Homo sapiens DCPS m7GpppX diphosphatase (entries 1 to 279 of 838)

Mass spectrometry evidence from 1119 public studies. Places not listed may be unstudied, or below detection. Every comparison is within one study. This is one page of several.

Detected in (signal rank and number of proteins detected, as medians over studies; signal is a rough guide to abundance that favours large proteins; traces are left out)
- pancreatic neuroendocrine neoplasm	#460 of 7000 (1 study)
- skin-derived mast cells	#370 of 4100 (1 study)
- chronic lymphocytic leukemia cells	#440 of 3800 (3 studies, 350 to 770)
- pelvis bone marrow	#530 of 5500 (1 study)
- OPM-2 cells	#660 of 8100 (1 study)
- vertebra bone marrow	#620 of 5400 (1 study)
- LP-1 cells	#800 of 8100 (1 study)
- gastric tumor tissue immune cells	#380 of 1600 (1 study)
- skull bone marrow	#620 of 4300 (1 study)
- differentiated neural progenitor cells	#720 of 5900 (1 study)
- lung adenocarcinoma cells	#800 of 7100 (2 studies, 700 to 890)
- KG-1a cells	#750 of 6000 (1 study)
- memory T cells	#730 of 5500 (1 study)
- T2 cells	#690 of 4700 (1 study)
- pelvis	#770 of 5400 (1 study)
- HMy2.C1R cells	#930 of 7700 (1 study)
- leukemic stem/progenitor cells	#940 of 7800 (1 study)
- epidermis	#530 of 2400 (2 studies, 470 to 590)
- cultured cancer cells	#980 of 8300 (1 study)
- NCI-H292 cells	#490 of 2000 (1 study)
- naive T cells	#810 of 5400 (1 study)
- WM239A cells	#940 of 7200 (1 study)
- thymus	#620 of 3100 (1 study)
- OCI-AML2 cells	#820 of 5200 (2 studies, 720 to 910)
- lymphoma cell lines	#1100 of 9100 (1 study)
- A375 cells	#850 of 5600 (16 studies, middle half 780 to 1100)
- OE19 cells	#650 of 3200 (1 study)
- peripheral blood leukocytes	#730 of 4100 (1 study)
- HCA2 fibroblasts	#520 of 2000 (1 study)
- AMO-1 cells	#850 of 5300 (1 study)
- SK-MEL-2 cells	#950 of 6600 (1 study)
- peripheral blood mononuclear cells	#920 of 5900 (5 studies, 780 to 1600)
- SKM-1 cells	#930 of 6000 (1 study)
- MD55A3 cells	#1100 of 7700 (1 study)
- B cells	#650 of 2900 (3 studies, 630 to 830)
- intestine	#620 of 2600 (1 study)
- ME-1 cells	#930 of 5800 (1 study)
- melanoma	#1000 of 7300 (3 studies, 600 to 1500)
- IMR-90 cells	#1100 of 7500 (1 study)
- bone marrow plasma cells	#870 of 4900 (2 studies, 540 to 1200)
- rectal cancer	#780 of 4000 (1 study)
- induced regulatory T cells	#750 of 3500 (1 study)
- CD4+CCR6+ T cells	#910 of 5000 (1 study)
- HEL cells	#950 of 5500 (1 study)
- umbilical cord blood	#610 of 2200 (1 study)
- SIG-M5 cells	#1000 of 5800 (1 study)
- naive B cells	#750 of 3300 (2 studies, 650 to 850)
- CD8+ T cell clones	#700 of 2800 (1 study)
- OCI-AML5 cells	#1000 of 5900 (1 study)
- mammary xenograft tumor (Homo sapiens with Mus musculus)	#1200 of 8100 (1 study)
- melanoma tumor	#700 of 2700 (1 study)
- retinal pigment epithelium	#1100 of 7100 (1 study)
- Mono-Mac-6 cells	#1000 of 6000 (1 study)
- LM2 cells	#1200 of 7400 (1 study)
- pancreatic cancer cell lines	#810 of 3500 (1 study)
- peripheral blood leukemia cells	#1000 of 5600 (3 studies)
- A2780 cells	#1100 of 6100 (4 studies, 300 to 1500)
- MM6 cells	#1100 of 5900 (1 study)
- CD34+ hematopoietic stem/progenitor cells	#1200 of 7000 (1 study)
- lymphoblastoid cells	#830 of 3600 (2 studies, 750 to 900)
- vertebra	#1000 of 5700 (1 study)
- peripheral blood AML blasts	#1000 of 5500 (1 study)
- VCaP cells	#1100 of 6300 (2 studies, 900 to 1300)
- RPMI-8226 cells	#1100 of 6200 (2 studies, 860 to 1400)
- MOLM-13 cells	#990 of 4800 (4 studies, 360 to 1300)
- MM.1S cells	#1100 of 5600 (8 studies, middle half 970 to 1300)
- CD4+ CAR-T cells	#1000 of 5100 (1 study)
- pheochromocytoma cells	#870 of 3600 (1 study)
- KCNR cells	#1400 of 8700 (1 study)
- patient-derived tumoroids	#1200 of 6600 (1 study)
- MCF7-TR cells	#820 of 3100 (1 study)
- CD8+ CAR-T cells	#1200 of 6400 (1 study)
- HEL92.1.7 cells	#1100 of 5800 (1 study)
- mobilized peripheral blood CD34+ cells	#1300 of 8300 (1 study)
- MV4-11 cells	#1200 of 6300 (6 studies, 1000 to 1600)
- HT-29 cells	#1300 of 7500 (5 studies, 990 to 2800)
- RD cells (Homo sapiens with Enterovirus A71)	#760 of 2600 (1 study)
- MAST109 cells	#1400 of 8700 (1 study)
- pancreatic islets	#1000 of 4700 (3 studies, 990 to 2800)
- regulatory T cells	#840 of 3100 (1 study)
- KMS-34 cells	#1000 of 4700 (1 study)
- PSN1 cells	#1400 of 8900 (1 study)
- adipose tissue mast cells	#820 of 3000 (1 study)
- MDA-MB-415 cells	#970 of 4000 (1 study)
- colorectal cancer organoids	#1200 of 6200 (3 studies, 760 to 2700)
- A375R cells	#1200 of 5600 (1 study)
- fibroblasts (Homo sapiens with Human betaherpesvirus 5)	#1300 of 6900 (1 study)
- ABC-1 cells	#890 of 3300 (1 study)
- NCI-H929 cells	#1400 of 8500 (1 study)
- EBC-1 cells	#1100 of 5000 (2 studies, 1100 to 1200)
- CD3+ T cells	#880 of 3100 (1 study)
- pancreas	#1200 of 6200 (3 studies, 1100 to 2100)
- CD8+ T cells	#810 of 2600 (3 studies, 740 to 1600)
- Mast97 cells	#1500 of 8700 (1 study)
- bone marrow	#980 of 3800 (2 studies, 930 to 1000)
- Ewing sarcoma xenograft tumors (Homo sapiens with Mus musculus)	#1200 of 5600 (1 study)
- H441 cells	#1400 of 7600 (3 studies, 1100 to 1400)
- CD4+ T cells	#1100 of 5200 (4 studies, 800 to 3700)
- skin tumor	#1300 of 6500 (1 study)
- SD-1 cells	#1200 of 5700 (1 study)
- cancer cell lines	#1300 of 6900 (2 studies, 1200 to 1400)
- SW1463 cells	#1500 of 8600 (1 study)
- SiHa cells (Homo sapiens with Human papillomavirus type 16)	#1000 of 3900 (1 study)
- activated CD4+ T cells	#940 of 3400 (1 study)
- UM-UC-3 cells	#1000 of 4100 (2 studies, 790 to 1300)
- conventional CD4+ T cells	#880 of 3000 (1 study)
- KM12L4a cells	#1200 of 5600 (1 study)
- HCC1937 cells	#1000 of 4100 (1 study)
- THP-1 macrophages	#1100 of 4800 (8 studies, middle half 950 to 1400)
- prostate tumor orthograft (Homo sapiens with Mus musculus)	#890 of 3000 (1 study)
- low-density neutrophils	#940 of 3200 (1 study)
- THP-1 cells (Homo sapiens with Semliki Forest virus)	#1200 of 4900 (1 study)
- THP-1 cells (Homo sapiens with Mycobacterium marinum)	#910 of 3100 (1 study)
- neuroblastoma cells	#1000 of 3800 (1 study)
- SET-2 cells	#1300 of 5900 (1 study)
- dermis	#830 of 2500 (2 studies, 330 to 1300)
- endometrium	#1000 of 4000 (1 study)
- KG-1 cells	#1300 of 6000 (1 study)
- LNCaP cells	#1200 of 5000 (8 studies, middle half 860 to 1600)
- HL-60 cells	#1200 of 5400 (5 studies, 990 to 2600)
- THP-1 cells	#1100 of 4400 (20 studies, middle half 750 to 1500)
- stem cell-derived islets	#1200 of 4700 (1 study)
- SUIT-2.028 cells	#710 of 1700 (1 study)
- UPMM2 cells	#930 of 3000 (1 study)
- Merkel cell carcinoma xenograft tumor (Homo sapiens with Mus musculus)	#1800 of 11000 (1 study)
- EOL-1 cells	#1300 of 5900 (1 study)
- UPMM3 cells	#990 of 3200 (1 study)
- SW620 cells	#1400 of 6700 (4 studies, 1100 to 3400)
- neural stem cells	#1600 of 8400 (2 studies, 1000 to 2200)
- SNU-C5 cells (Homo sapiens with Escherichia coli)	#1700 of 9100 (1 study)
- SK-MEL-147 cells	#1600 of 8000 (1 study)
- Kasumi-1 cells	#1200 of 4500 (3 studies, 1100 to 1700)
- nasal epithelium ALI culture (Homo sapiens with Severe acute respiratory syndrome coronavirus 2)	#1200 of 4300 (1 study)
- H1299 cells	#1500 of 7300 (3 studies, 1300 to 1600)
- AML cells	#1400 of 5800 (4 studies, 1200 to 1400)
- nasal secretions	#660 of 1400 (1 study)
- KBM-7 cells	#1500 of 7500 (1 study)
- OCI-AML3 cells	#1200 of 4300 (3 studies, 1100 to 1300)
- bone marrow leukemic blasts	#830 of 2200 (1 study)
- nasal epithelium ALI culture	#1200 of 4300 (1 study)
- triple-negative breast cancer cells	#850 of 2300 (1 study)
- U251 cells	#1300 of 5400 (3 studies, 1300 to 1500)
- NB4 cells	#1300 of 4900 (2 studies, 1200 to 1300)
- spleen	#1000 of 3200 (1 study)
- SNU-C5 cells	#1600 of 8000 (1 study)
- LS1034 cells	#1600 of 7900 (1 study)
- CD34+ bone marrow cells	#1200 of 4100 (1 study)
- AsPC-1 cells	#1200 of 4000 (3 studies, 810 to 1200)
- skin mast cells	#990 of 2900 (1 study)
- AML blasts	#1400 of 5800 (2 studies, 1100 to 1700)
- air-liquid interface bronchial epithelial cultures (Homo sapiens with Rhinovirus C)	#800 of 1900 (1 study)
- H1944 cells	#950 of 2700 (1 study)
- mammary epithelial and breast cancer cell lines	#1200 of 4300 (1 study)
- Jurkat cells	#1500 of 6200 (17 studies, middle half 1200 to 1600)
- 22Rv1 cells	#1300 of 5100 (8 studies, middle half 1000 to 1400)
- neutrophils	#1000 of 3100 (4 studies, 740 to 1200)
- PL-21 cells	#1400 of 5700 (1 study)
- SH-SY5Y cells	#1600 of 7100 (15 studies, middle half 1500 to 1800)
- PC-3 cells	#1400 of 5800 (10 studies, middle half 1300 to 1500)
- monocytes (Homo sapiens with Zika virus)	#1000 of 2800 (1 study)
- NCI-H2030 cells	#1400 of 5600 (2 studies, 1200 to 1600)
- iPSC-derived myoblasts	#1400 of 5700 (1 study)
- THP-1 macrophages (Homo sapiens with Vaccinia virus)	#1600 of 7200 (1 study)
- SCC61 cells	#1100 of 3300 (1 study)
- HEK293T cells (Homo sapiens with Severe acute respiratory syndrome coronavirus 2)	#1400 of 5200 (1 study)
- lung airway cells	#730 of 1500 (1 study)
- C1R cells	#890 of 2200 (1 study)
- NB1 cells	#1700 of 8300 (2 studies, 1400 to 2100)
- skull	#1200 of 4200 (2 studies, 970 to 1500)
- MCF7 and T47D cells	#1600 of 7400 (1 study)
- breast tumor	#1300 of 4400 (6 studies, 610 to 2600)
- bladder cancer cell lines	#1300 of 4900 (1 study)
- SK-N-BE(2) cells	#1600 of 6600 (2 studies, 960 to 2100)
- H292 cells	#790 of 1700 (1 study)
- PNT1A cells	#1400 of 5300 (1 study)
- WaGa cells (Homo sapiens with Merkel cell polyomavirus)	#1300 of 4200 (1 study)
- brain endothelial cells	#1800 of 8500 (1 study)
- PeTa cells	#1200 of 3700 (1 study)
- gastric tumor stroma	#770 of 1500 (1 study)
- paraganglioma	#1200 of 3500 (1 study)
- liver sinusoidal endothelial cells	#1600 of 6800 (1 study)
- U937 cells	#1400 of 5400 (6 studies, 1200 to 1600)
- medulloblastoma	#1700 of 7700 (2 studies, 1700 to 1800)
- SW48 cells	#1200 of 3400 (1 study)
- SW480 and SW620 cells	#1200 of 3700 (1 study)
- Caco-2 cells	#1400 of 4900 (6 studies, 910 to 1800)
- lung endothelial cells	#1800 of 8500 (1 study)
- 1BR3-hTERT cells	#1700 of 7400 (1 study)
- enteroids	#1600 of 6300 (1 study)
- B-ALL cells	#860 of 1800 (1 study)
- SU.86.86 cells	#1800 of 7900 (1 study)
- blood neutrophils	#1300 of 4000 (7 studies, 720 to 1800)
- HPAC cells	#1600 of 6100 (1 study)
- DKFZ-BT40 cells	#1500 of 5600 (1 study)
- patient-derived glioblastoma cells	#1300 of 4100 (1 study)
- gastric cancer cell lines	#1700 of 7500 (1 study)
- kidney endothelial cells	#1900 of 8500 (1 study)
- Panc-1 cells	#1500 of 5600 (8 studies, middle half 1300 to 1600)
- medulloblastoma tumor	#1800 of 8300 (1 study)
- BT40 cells	#1400 of 4600 (1 study)
- upper respiratory tract swabs (Homo sapiens with Severe acute respiratory syndrome coronavirus 2)	#710 of 1200 (1 study)
- MelJuSo cells	#1400 of 5000 (2 studies, 770 to 2100)
- neural progenitor cells	#1800 of 7300 (3 studies, 1700 to 1800)
- tumor	#1600 of 6200 (1 study)
- U1 cells (Homo sapiens with Human immunodeficiency virus 1)	#1700 of 6400 (1 study)
- MCF10A cells	#1600 of 5600 (9 studies, middle half 1400 to 2100)
- urinary bladder	#1100 of 3100 (2 studies, 900 to 1400)
- BEAS-2B cells	#1000 of 2500 (1 study)
- CHLA-266 cells	#1100 of 2700 (1 study)
- iPSC-derived retinal pigment epithelium	#1800 of 7600 (1 study)
- MDA-MB-468 cells	#1600 of 5600 (5 studies, 1000 to 2200)
- Huh1 cells	#1600 of 5900 (2 studies, 1600 to 1700)
- Capan-2 cells	#1000 of 2400 (3 studies, 960 to 1100)
- RD cells	#1900 of 7700 (2 studies, 1200 to 2500)
- jejunal enteroids	#1700 of 6700 (1 study)
- articular chondrocytes	#1800 of 7200 (1 study)
- colon	#1400 of 4300 (8 studies, middle half 1200 to 1600)
- TT cells	#1900 of 8100 (1 study)
- testis	#1300 of 3900 (2 studies, 140 to 2500)
- DU145 cells	#1700 of 6200 (2 studies, 1400 to 2000)
- iPSC-derived microglia	#1800 of 6700 (2 studies, 1600 to 1900)
- exocrine pancreas	#1600 of 5800 (2 studies, 1200 to 2100)
- monocytes	#1200 of 2900 (4 studies, 990 to 1700)
- lentoid bodies	#2000 of 8700 (1 study)
- UT-7 cells	#1700 of 5900 (1 study)
- colorectal adenoma	#1600 of 5200 (2 studies, 1100 to 2000)
- SK-BR-3 cells	#1600 of 5600 (3 studies, 1200 to 1700)
- hepatic progenitor cells	#1300 of 3400 (1 study)
- Patu-T cells	#1200 of 2800 (1 study)
- HepAD38 cells	#1500 of 4400 (1 study)
- teratoma	#1300 of 3400 (1 study)
- SK-MEL-28 cells	#1900 of 7000 (2 studies, 1800 to 1900)
- HEK293A cells	#1500 of 4400 (1 study)
- HMEC-1 cells	#1300 of 3300 (1 study)
- Caco-2 cells (Homo sapiens with Severe acute respiratory syndrome coronavirus 2)	#1600 of 5100 (4 studies, 1400 to 3000)
- T24 cells	#1700 of 5700 (3 studies, 1600 to 1900)
- HT-1080 cells	#1600 of 5000 (5 studies, 1100 to 2100)
- RKO cells	#1700 of 5900 (7 studies, 1200 to 2600)
- aortic valve	#1400 of 3800 (1 study)
- NCI-H1650 cells	#1300 of 3300 (1 study)
- exocrine pancreas parenchyma	#1800 of 5900 (1 study)
- tonsil	#1400 of 3600 (2 studies, 910 to 1800)
- SW480 cells	#1900 of 6700 (8 studies, middle half 1500 to 2300)
- T cells	#1400 of 3700 (7 studies, 800 to 2600)
- intestinal epithelial cell monolayers	#1700 of 5500 (1 study)
- iris	#1200 of 2800 (1 study)
- 1321N1 cells	#2400 of 11000 (1 study)
- induced pluripotent stem cells	#2000 of 7300 (18 studies, middle half 1800 to 2600)
- ovarian tumor	#2000 of 7300 (3 studies, 1500 to 2900)
- OECM-1 cells	#1900 of 6700 (1 study)
- T47D cells	#1500 of 4300 (8 studies, middle half 1300 to 1600)
- organotypic epidermis	#1900 of 6700 (1 study)
- SK-N-SH cells (Homo sapiens with West Nile virus)	#1300 of 3200 (1 study)
- dental pulp stem cells	#1500 of 4400 (1 study)
- Ishikawa cells	#1700 of 5400 (2 studies)
- DAOY cells	#1800 of 5900 (2 studies, 1300 to 2300)
- iPS cells	#1500 of 3800 (4 studies, 1100 to 1800)
- prostate	#1200 of 2500 (3 studies, 1100 to 1400)
- hematopoietic stem cells	#1400 of 3500 (1 study)
- cancer-associated fibroblasts	#1900 of 6700 (2 studies, 1600 to 2300)
- cartilage chondrocytes	#1300 of 3100 (1 study)
- lung	#1400 of 3400 (9 studies, middle half 1300 to 1700)
- LN-229 cells	#1300 of 2900 (1 study)
- placenta barrier model	#2000 of 7000 (1 study)
- colon mucosa	#1400 of 3700 (4 studies, 1300 to 1600)
- LOUCY cells	#1400 of 3600 (1 study)
- BJ-5ta cells	#1900 of 6400 (1 study)
- telencephalic organoids	#1800 of 5900 (1 study)
- SK-N-SH cells (Homo sapiens with Japanese encephalitis virus)	#1300 of 3200 (1 study)
- OV81.2 cells	#2000 of 7200 (1 study)
- brain microvascular endothelial cells	#1700 of 4900 (5 studies, 1400 to 3100)
- OE33 cells	#1600 of 4600 (2 studies, 1200 to 2100)
- SK-N-SH cells	#1400 of 3300 (1 study)
- NCI-H1975 cells	#1800 of 5500 (2 studies, 1500 to 2000)
- limbal epithelial stem cells	#1500 of 4100 (1 study)
- MOLT-16 cells	#1400 of 3400 (1 study)
- MOLT-4 cells	#1800 of 5600 (2 studies)
- skin organoid epidermis	#2000 of 7100 (1 study)
- Tig120 fibroblasts	#1400 of 3500 (1 study)